# NPC3 – Non-specific phospholipase C3, Arabidopsis thaliana

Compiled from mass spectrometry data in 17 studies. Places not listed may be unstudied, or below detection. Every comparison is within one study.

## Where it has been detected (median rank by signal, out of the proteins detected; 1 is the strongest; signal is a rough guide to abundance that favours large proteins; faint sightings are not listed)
* leaf trichomes	rank 290 of 940 (1 study)
* cultured cells	rank 1000 of 5100 (2 studies, 900 to 1100)
* root	rank 1700 of 5700 (6 studies, 600 to 5500)
* seed	rank 2400 of 7800 (1 study)
* seedling	rank 2400 of 5000 (3 studies, 1200 to 4100)
* cell suspension culture	rank 3000 of 4800 (1 study)
* whole plant	rank 3200 of 5100 (2 studies, 2300 to 4100)

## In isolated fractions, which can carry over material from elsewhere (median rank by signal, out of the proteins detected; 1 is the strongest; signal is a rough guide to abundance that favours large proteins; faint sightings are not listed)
* root, plasma membrane	rank 320 of 4800 (1 study)

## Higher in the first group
* Arabidopsis thaliana Col-0 plants | carbon starvation vs control with carbon | 1.6× (n=4)
* Arabidopsis thaliana Col-0 plants | nitrogen starvation vs control with nitrogen | 1.6× (n=4)
* Arabidopsis thaliana plants | nitrogen starvation vs control with nitrogen, in atg5 knockout | 2.8× (n=4)
* Arabidopsis thaliana plants | nitrogen starvation vs control with nitrogen, in atg7 knockout | 2.5× (n=4)
* Arabidopsis thaliana plants | nitrogen starvation vs control with nitrogen, in atg8 nine-gene mutant | 2× (n=4)

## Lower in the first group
* Arabidopsis thaliana suspension cell cultures | phosphate vs phosphate-starved | 1.8× (n=4)
* Arabidopsis thaliana suspension cell cultures | phosphite vs phosphate-starved | 1.6× (n=4)
* 8-day-old dark-grown seedlings of Arabidopsis thaliana | lon1-1 mutant vs wild type Col-0 | 1.5× (n=3)
* Arabidopsis thaliana plants | carbon starvation vs control with carbon, in atg8 nine-gene mutant | 2.1× (n=4)